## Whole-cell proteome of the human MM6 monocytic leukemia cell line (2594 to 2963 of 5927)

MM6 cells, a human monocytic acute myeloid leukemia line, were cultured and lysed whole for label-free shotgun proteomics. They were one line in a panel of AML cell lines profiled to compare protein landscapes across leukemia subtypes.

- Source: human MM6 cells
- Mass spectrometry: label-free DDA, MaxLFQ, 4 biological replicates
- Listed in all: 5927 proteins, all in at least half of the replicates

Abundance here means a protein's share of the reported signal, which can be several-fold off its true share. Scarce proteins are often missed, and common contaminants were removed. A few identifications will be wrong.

| Gene name | Abundance (ppm) |
| --- | --- |
| TKFC | 45 |
| ARHGAP25 | 45 |
| ZMYM4 | 45 |
| NRBP1 | 44 |
| NOL10 | 44 |
| NDUFB6 | 44 |
| LCLAT1 | 44 |
| SMARCA2 | 44 |
| EMC7 | 44 |
| PAAF1 | 44 |
| NUMB | 44 |
| PLCG2 | 44 |
| CDKN2AIP | 44 |
| RIOK1 | 44 |
| BCL2L13 | 44 |
| TRA2A | 44 |
| MRPL47 | 44 |
| AKAP8L | 44 |
| MRPL49 | 44 |
| FLI1 | 44 |
| DUSP3 | 44 |
| PTPN2 | 44 |
| PREX1 | 44 |
| PRCC | 44 |
| KRR1 | 44 |
| ACOT7 | 44 |
| GMIP | 44 |
| SLC29A1 | 44 |
| SUZ12 | 44 |
| LAMTOR3 | 44 |
| ELP2 | 44 |
| PIK3CD | 44 |
| MMUT | 43 |
| RETSAT | 43 |
| HDDC2 | 43 |
| TEX2 | 43 |
| IWS1 | 43 |
| AAAS | 43 |
| TXN2 | 43 |
| SNCA | 43 |
| ORC2 | 43 |
| DRAP1 | 43 |
| ENY2 | 43 |
| BCAT1 | 43 |
| CDK2 | 43 |
| PTPN23 | 43 |
| PRMT3 | 43 |
| AHCYL1 | 43 |
| PYM1 | 43 |
| MCU | 43 |
| GABPA | 43 |
| PDLIM7 | 43 |
| GALNT1 | 43 |
| MAP3K7 | 43 |
| GMDS | 43 |
| PPP4C | 43 |
| SRSF4 | 43 |
| ARMC8 | 43 |
| AGPAT3 | 43 |
| CYBA | 43 |
| DIMT1 | 43 |
| RECQL5 | 43 |
| UBE2Z | 43 |
| EHMT1 | 43 |
| QSOX1 | 42 |
| TMT1B | 42 |
| MRPL17 | 42 |
| DBR1 | 42 |
| SLFN11 | 42 |
| DENND3 | 42 |
| DDX51 | 42 |
| LUZP1 | 42 |
| TM9SF4 | 42 |
| RRP8 | 42 |
| ATP6V0A1 | 42 |
| CCDC43 | 42 |
| ARF6 | 42 |
| GTPBP10 | 42 |
| TBC1D13 | 42 |
| PCBD1 | 42 |
| NAXD | 42 |
| SUGP2 | 42 |
| ZNF516 | 42 |
| LAMC1 | 42 |
| MGLL | 42 |
| CDC23 | 42 |
| MRPS18A | 42 |
| MKRN2 | 42 |
| GTF3C2 | 42 |
| PPP2R5C | 42 |
| ATF1 | 42 |
| RREB1 | 42 |
| ARFIP1 | 42 |
| TACO1 | 42 |
| ITPR1 | 42 |
| ALG1 | 41 |
| SAR1B | 41 |
| VPS16 | 41 |
| MAZ | 41 |
| GMPPA | 41 |
| FAM3C | 41 |
| GCLC | 41 |
| STX3 | 41 |
| GABARAPL2 | 41 |
| ZNF512 | 41 |
| MRPL3 | 41 |
| UBAC2 | 41 |
| UTP6 | 41 |
| RAB21 | 41 |
| CD47 | 41 |
| UBE2J1 | 41 |
| ELP3 | 41 |
| ZNF451 | 41 |
| HVCN1 | 41 |
| POGZ | 41 |
| SAAL1 | 41 |
| UGDH | 41 |
| RAF1 | 41 |
| FANCD2 | 41 |
| DNASE2 | 41 |
| KMT2D | 41 |
| RASA1 | 41 |
| MPI | 41 |
| UBAP2 | 41 |
| MRPL9 | 41 |
| RNMT | 41 |
| GNAI3 | 41 |
| NBN | 41 |
| FASTKD2 | 41 |
| RABEP2 | 40 |
| GFUS | 40 |
| RAB18 | 40 |
| MBOAT7 | 40 |
| EMSY | 40 |
| ABRAXAS2 | 40 |
| GSK3B | 40 |
| STAMBP | 40 |
| LSG1 | 40 |
| HEATR3 | 40 |
| TP53RK | 40 |
| RBM5 | 40 |
| VPS4A | 40 |
| MSTO1 | 40 |
| HIBADH | 40 |
| GTF2B | 40 |
| TAP1 | 40 |
| TEX264 | 40 |
| ATM | 40 |
| NBAS | 40 |
| FLAD1 | 40 |
| RBM42 | 40 |
| IPO8 | 40 |
| METTL9 | 40 |
| JMJD6 | 40 |
| VPS33A | 40 |
| DDX31 | 40 |
| CALCOCO2 | 40 |
| DYNC2H1 | 40 |
| KPNA6 | 40 |
| RNASE2 | 40 |
| STAG1 | 40 |
| REPIN1 | 40 |
| MRPL11 | 40 |
| POGLUT3 | 40 |
| COX7A2 | 40 |
| MFN2 | 40 |
| STAU2 | 40 |
| GLRX | 40 |
| GTF2E2 | 39 |
| RAD23A | 39 |
| PPM1B | 39 |
| TRIM33 | 39 |
| PEF1 | 39 |
| SNAPIN | 39 |
| TNS3 | 39 |
| SQLE | 39 |
| RAB44 | 39 |
| PMM2 | 39 |
| KIF22 | 39 |
| NDUFA6 | 39 |
| EZH2 | 39 |
| PRKCA | 39 |
| NOL8 | 39 |
| UBE2V2 | 39 |
| PRRC1 | 39 |
| BUD31 | 39 |
| CCDC93 | 39 |
| CWC15 | 39 |
| CD99 | 39 |
| AARSD1 | 39 |
| ITCH | 39 |
| NCF4 | 39 |
| NSDHL | 39 |
| PUM2 | 39 |
| CCNT1 | 39 |
| TMA16 | 39 |
| SMAD4 | 39 |
| SAMSN1 | 39 |
| FTH1 | 39 |
| CASP2 | 39 |
| RDH11 | 39 |
| REXO2 | 39 |
| EXOSC8 | 39 |
| BRD3 | 39 |
| NDUFC2/NDUFC2-KCTD14 | 39 |
| UBR1 | 39 |
| DRG2 | 39 |
| NFS1 | 39 |
| CCDC86 | 38 |
| LSM2 | 38 |
| ME1 | 38 |
| RAB4A | 38 |
| IRAK3 | 38 |
| NIPSNAP3A | 38 |
| PTRH2 | 38 |
| NUDCD3 | 38 |
| BUB1 | 38 |
| RING1 | 38 |
| MGAT2 | 38 |
| CELF1 | 38 |
| EMILIN2 | 38 |
| RBM19 | 38 |
| NDUFAF1 | 38 |
| CRNKL1 | 38 |
| CDC16 | 38 |
| C11orf54 | 38 |
| NDUFV2 | 38 |
| UPF2 | 38 |
| URB2 | 38 |
| PRPF38A | 38 |
| CUX1 | 38 |
| NUP35 | 38 |
| GMPPB | 38 |
| NECAP2 | 38 |
| RPIA | 38 |
| CNOT3 | 38 |
| STAT6 | 38 |
| SFSWAP | 38 |
| PTP4A2 | 37 |
| CHP1 | 37 |
| SYNE1 | 37 |
| UBE4B | 37 |
| AZU1 | 37 |
| WTAP | 37 |
| OSBPL1A | 37 |
| NOP9 | 37 |
| TBC1D15 | 37 |
| CTDP1 | 37 |
| CST3 | 37 |
| C8orf33 | 37 |
| COPS8 | 37 |
| UBE3C | 37 |
| FN3KRP | 37 |
| WDR46 | 37 |
| UBE2C | 37 |
| SRA1 | 37 |
| PRPSAP1 | 37 |
| TFB2M | 37 |
| SYNE3 | 37 |
| LRRC58 | 37 |
| RBIS | 37 |
| ZMYM2 | 37 |
| VPS18 | 37 |
| NUP37 | 37 |
| GTF2F1 | 37 |
| VPS35L | 37 |
| SPCS1 | 37 |
| CHCHD2/CHCHD2P9 | 37 |
| DSTN | 37 |
| PHF6 | 37 |
| UTP3 | 37 |
| RB1 | 37 |
| PRKAA1 | 37 |
| ZC3H18 | 37 |
| NIF3L1 | 37 |
| THOC7 | 37 |
| AKT1 | 37 |
| RBM12B | 37 |
| WBP2 | 37 |
| TBC1D10B | 37 |
| CCDC51 | 37 |
| MARK2 | 37 |
| HMGCL | 37 |
| HIBCH | 37 |
| SLC35B2 | 37 |
| MRPL42 | 36 |
| RBBP5 | 36 |
| CD33 | 36 |
| STRN4 | 36 |
| IRAK4 | 36 |
| TEX10 | 36 |
| PHKB | 36 |
| TMEM41B | 36 |
| ORC3 | 36 |
| OSTC | 36 |
| PTCD1 | 36 |
| ATRX | 36 |
| LZIC | 36 |
| MAP2K3 | 36 |
| WASHC2A | 36 |
| NARS2 | 36 |
| DCUN1D5 | 36 |
| SSU72 | 36 |
| IL1RAP | 36 |
| LYRM7 | 36 |
| PFDN4 | 36 |
| TNKS1BP1 | 36 |
| DPAGT1 | 36 |
| ZNG1B | 36 |
| HOMER3 | 36 |
| BAG5 | 36 |
| TPMT | 35 |
| ABHD16A | 35 |
| SLC7A1 | 35 |
| AGPAT5 | 35 |
| GLRX5 | 35 |
| PLCB3 | 35 |
| POLR1E | 35 |
| GOLIM4 | 35 |
| ELMO2 | 35 |
| MRPS25 | 35 |
| PSMB10 | 35 |
| TATDN1 | 35 |
| PRPF38B | 35 |
| INTS4 | 35 |
| PRTN3 | 35 |
| IKBKB | 35 |
| RMDN1 | 35 |
| RPL37 | 35 |
| ZBTB7A | 35 |
| WDR55 | 35 |
| C19orf25 | 35 |
| ACBD6 | 35 |
| TRIM21 | 35 |
| KIFBP | 35 |
| MLH1 | 35 |
| ARAF | 35 |
| PPP4R3B | 35 |
| GMPR2 | 35 |
| GALE | 35 |
| PLAUR | 35 |
| CYB5R1 | 35 |
| PSMG2 | 35 |
| SMAP1 | 35 |
| WIZ | 35 |
| RPAP1 | 35 |
| POLR2I | 35 |
| VPS45 | 35 |
| MRPL58 | 35 |
| CHD8 | 35 |
| PEX11B | 35 |
| SNAP29 | 35 |
| MRPL30 | 35 |
| MAP3K20 | 35 |
| RNASEH2C | 35 |
| ANAPC2 | 35 |
| GTF3C3 | 35 |
| PRKACA | 35 |
| USP32 | 35 |
| CLPTM1L | 35 |
| ALDH4A1 | 35 |
| UBA7 | 35 |
| TMEM63A | 34 |
| CCDC97 | 34 |
| NUDT16L1 | 34 |
| COA4 | 34 |
| CHMP6 | 34 |
| TDP1 | 34 |
| ASF1A | 34 |
| XPO6 | 34 |